## Pigk (GPI-anchor transamidase) in Mus musculus [Q9CXY9]

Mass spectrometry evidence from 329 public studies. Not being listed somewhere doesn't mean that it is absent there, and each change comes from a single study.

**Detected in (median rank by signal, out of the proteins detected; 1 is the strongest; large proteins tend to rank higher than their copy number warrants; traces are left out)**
mini-oocytes | rank 450 of 6000 (1 study)
bone marrow inflammatory monocytes | rank 840 of 6700 (1 study)
fetal liver HSPCs | rank 780 of 3800 (1 study)
intestinal crypt (Paneth cell-enriched) | rank 540 of 1000 (1 study)
full-grown oocytes | rank 1200 of 3800 (2 studies, 550 to 1800)
MIN6 cells | rank 1500 of 5600 (2 studies, 1400 to 1600)
blood myeloid cells | rank 1500 of 6000 (1 study)
intestinal villus | rank 670 of 1000 (1 study)
J774A.1 cells | rank 1700 of 5900 (1 study)
oocytes and preimplantation embryos | rank 1200 of 2600 (1 study)
round spermatids | rank 1900 of 6100 (2 studies, 1800 to 2000)
spinal cord macrophages | rank 2300 of 8400 (1 study)
subcutaneous adipose tissue | rank 2300 of 8700 (1 study)
2-cell embryo | rank 960 of 1500 (1 study)
1-cell embryo | rank 990 of 1500 (1 study)
pancreatic epithelial cells | rank 1900 of 5400 (1 study)
spermatocytes | rank 2200 of 7000 (1 study)
liver-recruited macrophages | rank 1800 of 4600 (1 study)
oocytes | rank 1600 of 3700 (3 studies, 1200 to 1900)
visceral adipose tissue | rank 2500 of 8700 (1 study)
GT1-7 cells | rank 1600 of 3700 (1 study)
metaphase II oocytes | rank 1100 of 1600 (1 study)
granulosa cells | rank 1500 of 3200 (1 study)
Paneth cells | rank 1900 of 4600 (1 study)
colon epithelial cells | rank 2100 of 5800 (4 studies, 1500 to 4500)
Th2 cells | rank 2400 of 7200 (2 studies, 2200 to 2600)
pancreatic islets | rank 2600 of 8400 (3 studies, 2000 to 3800)
Neuro-2a cells | rank 2400 of 7200 (2 studies, 2300 to 2600)
intestinal epithelial cells | rank 2500 of 7300 (1 study)
lymph node fibroblastic reticular cells | rank 1500 of 2800 (1 study)
Paneth cells (Mus musculus with Salmonella enterica) | rank 2000 of 4600 (1 study)
primary neurons | rank 2800 of 9200 (1 study)
Hoxb8-derived neutrophils | rank 1800 of 3900 (1 study)
thymus | rank 2600 of 7900 (2 studies, 2500 to 2700)
bone marrow-derived dendritic cells | rank 1700 of 3200 (1 study)
immortalized bone marrow-derived macrophages | rank 2300 of 6300 (1 study)
jejunum | rank 2600 of 7600 (2 studies, 2200 to 2900)
Y1 cells | rank 1700 of 3400 (1 study)
sperm | rank 1900 of 4200 (3 studies, 1400 to 2000)
colon epithelium (Mus musculus with Citrobacter rodentium) | rank 2400 of 6300 (1 study)
cultured microglia | rank 2500 of 7000 (1 study)
pancreas | rank 2600 of 7400 (2 studies, 2500 to 2700)
intestinal organoids | rank 2200 of 5300 (2 studies, 2000 to 2500)
superior mesenteric artery | rank 1500 of 2400 (1 study)
tibialis anterior muscle | rank 1700 of 3000 (1 study)
small intestine epithelium | rank 2200 of 4900 (1 study)
NIH-3T3 cells | rank 2500 of 6800 (3 studies, 2500 to 2600)
stomach | rank 2700 of 7700 (3 studies, 2700 to 2800)
spermatogonia | rank 2700 of 7300 (1 study)
hematopoietic progenitor cells | rank 2600 of 6600 (1 study)
bone marrow-derived macrophages | rank 2500 of 6200 (8 studies, middle half 2000 to 2900)
late 2-cell embryo | rank 2300 of 5200 (2 studies, 1800 to 2800)
neural retina | rank 2500 of 6200 (2 studies, 2100 to 2900)
cardiac outflow tract | rank 2500 of 6200 (1 study)
MII oocytes | rank 2300 of 5200 (2 studies, 1900 to 2700)
dorsal root ganglion | rank 3000 of 8800 (2 studies, 3000 to 3100)
spinal cord stem cell cultures | rank 2300 of 4900 (1 study)
spinal cord neural stem cells | rank 2400 of 5400 (1 study)
muscle | rank 2000 of 3500 (1 study)
cardiomyocytes | rank 2500 of 5800 (2 studies, 2000 to 3100)
IMG microglial cells | rank 3000 of 7700 (2 studies, 2900 to 3100)
hypothalamus | rank 2800 of 6700 (4 studies, 2200 to 4600)
CD8+ T cells | rank 2800 of 6700 (11 studies, middle half 2500 to 3500)
embryonic fibroblasts | rank 2800 of 6700 (15 studies, middle half 2400 to 3300)
podocytes | rank 2900 of 7400 (1 study)
bone marrow-derived dendritic cells (Mus musculus with Murine coronavirus) | rank 1700 of 2600 (1 study)
large intestine | rank 2900 of 7300 (1 study)
primary myoblasts | rank 2400 of 5000 (2 studies, 2400 to 2500)
muscle satellite cells | rank 1800 of 2700 (1 study)
muscle stem cells | rank 2900 of 6900 (1 study)
pericytes | rank 2500 of 5000 (1 study)
gonadal adipose tissue | rank 2800 of 6400 (1 study)
testis | rank 2800 of 6600 (6 studies, 1900 to 4000)
cancer-associated fibroblasts | rank 2600 of 5500 (1 study)
brown adipose tissue | rank 2600 of 5600 (6 studies, 2500 to 4100)
CD4+ T cells | rank 3000 of 7200 (4 studies, 2900 to 4200)
late 1-cell embryo | rank 2600 of 5200 (2 studies, 2100 to 3000)
dentate gyrus | rank 2400 of 4700 (1 study)
T cells | rank 2800 of 6100 (3 studies, 2800 to 2900)
calvarial osteoblasts | rank 2500 of 4800 (1 study)
astrocytes | rank 3000 of 6800 (2 studies, 1900 to 4000)
cytotoxic T cells | rank 2900 of 6600 (5 studies, 2500 to 3600)
microglia | rank 2900 of 6300 (7 studies, 1900 to 5200)
skeletal muscle | rank 2500 of 4600 (5 studies, 1200 to 4000)
sublingual gland | rank 2300 of 3900 (1 study)
hippocampal neurons | rank 3100 of 7300 (2 studies, 2800 to 3400)
spleen | rank 3300 of 7800 (8 studies, middle half 2800 to 3500)
activated B cells | rank 3300 of 7800 (2 studies, 2600 to 3900)
RAW264.7 cells | rank 2700 of 5300 (3 studies, 2300 to 3000)
C2C12 cells | rank 3200 of 7200 (1 study)
fibroblasts | rank 3300 of 7900 (1 study)
glomeruli | rank 3700 of 9700 (1 study)
quadriceps muscle | rank 2600 of 4700 (2 studies, 1700 to 3400)
brain endothelial cells | rank 3000 of 6400 (2 studies, 2700 to 3300)
activated CD4+ T cells | rank 2600 of 4600 (2 studies, 2500 to 2600)
peritoneal macrophages | rank 3200 of 6800 (1 study)
thalamus | rank 3600 of 8800 (1 study)
left atrium | rank 2800 of 5300 (2 studies, 2200 to 3400)
submandibular gland | rank 2400 of 3900 (1 study)
splenic red pulp macrophages | rank 3100 of 6400 (1 study)
gonadal white adipocytes | rank 3400 of 7600 (1 study)
heart | rank 2800 of 5400 (6 studies, 2100 to 4000)
naive CD4+ T cells | rank 2600 of 4500 (1 study)
γδT17 cells | rank 3000 of 6100 (1 study)
C2C12 myotubes | rank 2400 of 3800 (3 studies)
kidney | rank 3200 of 6700 (11 studies, middle half 3200 to 4000)
alveolar macrophages | rank 2500 of 4000 (1 study)
bone marrow neutrophils | rank 2500 of 4100 (2 studies, 2400 to 2600)
pancreatic cancer organoids | rank 2800 of 5100 (1 study)
bone marrow | rank 3400 of 7600 (2 studies, 3100 to 3700)
subcutaneous white adipose tissue | rank 3100 of 6100 (3 studies, 2800 to 4300)
lung fibroblasts | rank 3300 of 7100 (1 study)
AML cells | rank 3000 of 5600 (1 study)
B16 cells | rank 3000 of 5600 (1 study)
lung | rank 3500 of 7400 (6 studies, 2800 to 4000)
natural killer cells | rank 2800 of 4600 (1 study)
Th17 cells | rank 3200 of 6000 (1 study)
lymph node T cells | rank 3400 of 7000 (1 study)
LM3 cells | rank 3100 of 5800 (1 study)
BV-2 cells | rank 3500 of 7100 (2 studies, 2800 to 4100)
brain | rank 3500 of 7200 (14 studies, middle half 3100 to 4200)
cerebral cortex | rank 3500 of 7000 (5 studies, 2500 to 4300)
embryonic stem cells | rank 3300 of 6400 (11 studies, middle half 2600 to 3700)
retina | rank 3200 of 6100 (5 studies, 3000 to 4400)
striatum | rank 3700 of 7800 (3 studies, 2700 to 5500)
lung neutrophils | rank 2600 of 4000 (2 studies, 2500 to 2700)
Ba/F3 cells | rank 3000 of 5300 (2 studies, 2400 to 3700)
corpus callosum | rank 2800 of 4500 (1 study)
small cell lung cancer cells | rank 3200 of 5700 (1 study)
Hepa 1-6 cells | rank 3300 of 6100 (2 studies, 2300 to 4200)
naive CD8+ T cells | rank 2900 of 4700 (2 studies, 2800 to 2900)
cerebellum | rank 3500 of 6700 (4 studies, 2800 to 4100)
cortical neurons | rank 3300 of 6000 (3 studies, 2700 to 3300)
blood progenitor cells | rank 3800 of 8300 (1 study)
cortical cultures (Mus musculus with Human alphaherpesvirus 1) | rank 2700 of 4100 (1 study)
neural progenitor cells | rank 3400 of 6300 (1 study)
liver | rank 3300 of 6000 (30 studies, middle half 2900 to 4100)
intestine | rank 3800 of 7800 (2 studies, 3500 to 4100)
cortical neurons (Mus musculus with West Nile virus) | rank 3000 of 4800 (1 study)
midbrain | rank 3100 of 5100 (1 study)
retinal progenitor cells | rank 3000 of 4700 (1 study)
pancreatic cancer cells | rank 3600 of 7100 (1 study)
preosteoclasts | rank 3200 of 5600 (1 study)
cortical cultures | rank 2800 of 4200 (1 study)
hippocampus | rank 3400 of 6000 (13 studies, middle half 2700 to 3600)
liver endothelial cells | rank 2800 of 4100 (1 study)
epididymal white adipose tissue | rank 3200 of 5500 (4 studies, 3000 to 3400)
nucleus pulposus | rank 2900 of 4300 (1 study)
proximal colon | rank 3400 of 5900 (1 study)
MutuDC cells | rank 3500 of 6400 (1 study)
cultured hippocampal neurons | rank 2900 of 4400 (1 study)
ileum | rank 3400 of 6100 (1 study)
LLC cells | rank 3300 of 5500 (1 study)
tenocytes | rank 3500 of 6200 (1 study)
forebrain excitatory neurons | rank 3000 of 4700 (1 study)
ovary | rank 3700 of 6900 (2 studies, 3200 to 4200)
B cells | rank 3500 of 6000 (1 study)
bone marrow monocytes | rank 2900 of 4100 (1 study)
gastrocnemius muscle | rank 3000 of 4300 (2 studies, 2300 to 3600)
mast cells | rank 3700 of 6600 (1 study)
gastric epithelial cells | rank 3000 of 4400 (1 study)
skin fibroblasts | rank 3300 of 5400 (1 study)
colon (Mus musculus with Citrobacter rodentium) | rank 3100 of 4700 (1 study)
left ventricle | rank 3200 of 5000 (2 studies, 2800 to 3700)
forebrain | rank 4000 of 7600 (1 study)
hepatocytes | rank 3700 of 6600 (3 studies, 2100 to 4800)
spleen B cells | rank 3500 of 5900 (2 studies, 3200 to 3900)
paw skin | rank 3900 of 6900 (2 studies, 3800 to 3900)
thoracic aorta | rank 4100 of 7900 (1 study)
immortalized macrophages | rank 3300 of 4900 (1 study)
distal colon | rank 3600 of 6000 (1 study)
small intestine | rank 3900 of 6900 (1 study)
right ventricle | rank 3300 of 4900 (2 studies, 3100 to 3500)
hepatoma cells | rank 4500 of 8600 (1 study)
prefrontal cortex | rank 3900 of 6300 (2 studies, 3400 to 4400)
MEF cells | rank 3500 of 5100 (1 study)
colon | rank 4700 of 8800 (3 studies, 4200 to 4700)
B16-F10 cells | rank 4300 of 7400 (1 study)
NSC-34 cells | rank 4200 of 6300 (1 study)
embryo head | rank 4600 of 7400 (1 study)
forearm bone | rank 4300 of 6400 (1 study)
anterior presomitic mesoderm | rank 4700 of 7500 (1 study)
kidney tubules | rank 4400 of 6600 (1 study)
kidney glomerulus | rank 5400 of 8800 (1 study)

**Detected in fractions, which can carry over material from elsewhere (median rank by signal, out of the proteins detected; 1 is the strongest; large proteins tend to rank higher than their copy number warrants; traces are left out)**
B16-F10 cells, protein aggregates | rank 210 of 1400 (1 study)
adipocytes, extracellular vesicles | rank 320 of 1800 (1 study)
bone marrow, membranes | rank 1200 of 8500 (1 study)
GT1-7 cells, light organelle pellet | rank 950 of 3500 (1 study)
brain microvessels, microvascular fragments | rank 1800 of 9100 (1 study)
hippocampus, synaptosomes | rank 2300 of 8100 (1 study)

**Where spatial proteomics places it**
endoplasmic reticulum and golgi apparatus | E14TG2a cells
endoplasmic reticulum | cortical neurons

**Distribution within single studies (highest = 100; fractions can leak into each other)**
stomach 100, gonadal adipose tissue 88, brain 87, large intestine 86, down to heart 29
dorsal root ganglion 100, paw skin 60, dorsal spinal cord 52, sciatic nerve 39
fractions of 4T1 cells: motile vesicles 100, 2800 g pellet 79, blebbisomes 58, large extracellular vesicles 23, down to small extracellular vesicles 3

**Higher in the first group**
primary CD4+ T cells from mice transduced with an empty vector | CD3/CD28 activation for 48 h vs non-stimulated, empty vector | 1.7× (n=4)
mouse embryonic fibroblasts and early iPSC colonies during reprogramming with Yamanaka factors | CYLD-deficient vs wild-type, day 4 of reprogramming | 1.6× (n=3)
neutrophils differentiated from mouse Hoxb8 cells for 4 days vs mouse Hoxb8 cell-derived progenitors, before differentiation | day 4 neutrophils vs day 0 progenitors, control cells | 2.8× (n=3)
intestinal epithelial cells isolated from the colon of mice | wild-type Citrobacter rodentium infection vs uninfected | 1.3× (n=2)
cytoplasmic fraction of livers from 3-month-old C57BL/6 mice | hepatocyte-specific Atg7 knockout vs control | 2.6×
cytoplasmic fraction of livers from 3-month-old C57BL/6 mice | hepatocyte Atg7 knockout with p62 S351A vs control | 2×
cytoplasmic fraction of livers from 3-month-old C57BL/6 mice | hepatocyte Atg7 knockout with p62 T352A vs control | 1.6×
sorted male germ cells from mouse testis | zygotene vs leptotene spermatocytes | 2.1× (n=3)

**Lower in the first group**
primary B cells from mouse lymph nodes | activated vs naive | 1.5× (n=3)
blastocysts from C57BL/6J female x PWK/PhJ male mice, cultured in vitro from 8-cell embryos vs full-grown oocytes of C57BL/6J female mice | blastocyst vs full-grown oocyte | 3.2× (n=2)
mouse embryonic stem cells (E14TG2a) differentiated towards epiblast-like cells | 48 h of epiblast-like cell induction vs untreated | 1.8× (n=4)
immortalized mouse macrophages (wild type) | LPS (6 h) vs untreated | 1.6× (n=3)
kidney of C57BL/6J mice | 4 weeks vs 1 week of age | 1.5× (n=10)
liver of C57BL/6J mice | 4 weeks vs 1 week of age | 1.6× (n=10)
cytoplasmic fraction of livers from 3-month-old C57BL/6 mice | p62 T352A knock-in vs p62 wild type, both with hepatocyte Atg7 knockout | 1.6×
cultured primary mouse mast cells | IgE and IL-4 vs untreated | 1.5× (n=4)
mouse MH22a hepatoma cells | tirapazamine-resistant subline (kept in 5 µM tirapazamine) vs parental line | 1.4× (n=3)
SILAC heavy-labelled mouse MIN6 insulinoma cells | lean-mouse adipocyte EVs (ultracentrifugation) vs vehicle | 1.6× (n=4)
mouse oocytes and preimplantation embryos | morula vs 8-cell embryo | 1.7× (n=3)
oocytes isolated from mouse ovaries | postnatal day 5 vs day 2 | 1.7× (n=6)
phagosomes isolated from RAW264.7 mouse macrophages | IFN-γ activation vs resting | 1.9× (n=3)
superior mesenteric artery of 14-week-old mice | smooth muscle-specific LRP1 knockout vs wild type | quantified only in wild type (n=4)

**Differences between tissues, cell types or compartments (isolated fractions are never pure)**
extracellular vesicles from mouse 4T1 breast cancer cells | MoVes vs small EVs | 32× higher (n=3)
extracellular vesicles from mouse 4T1 breast cancer cells | MoVes vs large EVs | 3.6× higher (n=3)
Mus musculus | brain capillary fraction vs whole brain lysate | 1.8× higher (n=4)
Mus musculus | cTECs vs mTECs | 1.4× lower (n=3)
Mus musculus | dorsal spinal cord vs dorsal root ganglia | 1.9× lower (n=6)